**xerD, Tyrosine recombinase XerD in Bacillus subtilis [P46352]**

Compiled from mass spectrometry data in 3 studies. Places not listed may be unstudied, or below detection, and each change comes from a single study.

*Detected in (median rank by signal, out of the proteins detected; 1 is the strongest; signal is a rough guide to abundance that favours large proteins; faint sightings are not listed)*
• cultured cells  no. 1200 of 1900 (2 studies, 1200 to 1300)

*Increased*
• 3% ethanol (60 min) vs untreated [Bacillus subtilis PY79 wild-type cells]: 1.8× (n=3)
• 3% ethanol (60 min) vs untreated, in stressosome deletion strain [Bacillus subtilis PY79 cells with clean deletion of rsbRA-rsbS and all other stressosome components]: 1.8× (n=3)